## Enoyl-CoA hydratase, mitochondrial (ECHS1), Sus scrofa

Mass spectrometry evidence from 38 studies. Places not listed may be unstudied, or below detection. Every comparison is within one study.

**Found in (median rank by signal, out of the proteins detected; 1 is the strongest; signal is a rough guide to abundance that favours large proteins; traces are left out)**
* kidney; no. 39 of 3300 (1 study)
* liver; no. 45 of 3700 (2 studies, 31 to 59)
* glomerulus; no. 40 of 1400 (1 study)
* left ventricle; no. 81 of 5000 (1 study)
* granulosa cells; no. 73 of 3100 (1 study)
* right ventricle; no. 110 of 5000 (1 study)
* right atrium; no. 130 of 5200 (1 study)
* left atrium; no. 140 of 5200 (1 study)
* heart left ventricle; no. 110 of 2400 (2 studies, 110 to 120)
* ileum; no. 140 of 3300 (1 study)
* vocal fold; no. 100 of 1600 (1 study)
* heart; no. 140 of 2400 (1 study)
* oocytes; no. 120 of 1700 (1 study)
* stomach pylorus; no. 160 of 3000 (1 study)
* distal colon; no. 170 of 3200 (1 study)
* pancreatic ductal organoids; no. 290 of 8300 (1 study)
* pancreas; no. 270 of 6500 (2 studies, 220 to 320)
* jejunum; no. 200 of 3500 (1 study)
* cerebral cortex; no. 250 of 4600 (1 study)
* anterior pituitary cells; no. 350 of 6400 (1 study)
* sperm; no. 200 of 1700 (1 study)
* bladder urothelium; no. 110 of 490 (1 study)
* sperm; no. 200 of 1500 (2 studies, 200 to 210)
* longissimus dorsi muscle; no. 380 of 5100 (1 study)
* IPEC-J2 cells (Sus scrofa with Salmonella enterica); no. 250 of 2100 (1 study)
* caudate nucleus; no. 410 of 5100 (1 study)
* artery; no. 260 of 2100 (1 study)
* jejunum; no. 210 of 1300 (1 study)
* breast; no. 270 of 2200 (1 study)
* endometrium; no. 430 of 5100 (1 study)
* IPEC-J2 cells; no. 280 of 2000 (1 study)
* fermented sausage (Sus scrofa with Lactococcus lactis); no. 290 of 1900 (1 study)
* lung lower lobe; no. 380 of 3200 (1 study)
* jejunum (Sus scrofa domesticus with Porcine epidemic diarrhea virus); no. 250 of 1300 (1 study)
* peripheral blood mononuclear cells; no. 380 of 2800 (1 study)
* lung upper lobe; no. 390 of 2900 (1 study)
* airway leukocytes; no. 360 of 2400 (1 study)
* pituitary gland; no. 600 of 6400 (1 study)
* lung; no. 490 of 4200 (2 studies, 290 to 690)
* skeletal muscle; no. 370 of 1900 (2 studies, 270 to 460)
* lung; no. 450 of 2800 (2 studies, 320 to 580)
* stomach fundus; no. 600 of 2400 (1 study)
* duodenum; no. 750 of 3500 (1 study)
* cecum; no. 860 of 3500 (1 study)
* small intestine submucosa; no. 620 of 1300 (1 study)
* proximal colon; no. 1700 of 3500 (1 study)

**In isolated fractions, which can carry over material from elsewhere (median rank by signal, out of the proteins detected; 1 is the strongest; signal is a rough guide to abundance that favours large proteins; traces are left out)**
* liver, microsomes; no. 20 of 1600 (1 study)
* liver, cytosol; no. 65 of 1300 (1 study)
* kidney, cytosol; no. 110 of 1600 (1 study)
* artery, decellularized extracellular matrix; no. 150 of 2400 (1 study)
* liver, microsomes; no. 150 of 1800 (1 study)
* breast, decellularized extracellular matrix; no. 350 of 1300 (1 study)
* blood plasma, depleted of abundant proteins; no. 330 of 1100 (1 study)

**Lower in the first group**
* 6 months vs 0 months old, small-body Lijiang pigs — longissimus dorsi muscle of small-body Lijiang pigs — 2.3× (n=3)
* Duchenne muscular dystrophy model (DMD exon 52 deletion) vs wild type — skeletal muscle (tibialis cranialis) of 3.5-month-old pigs — 2× (n=3)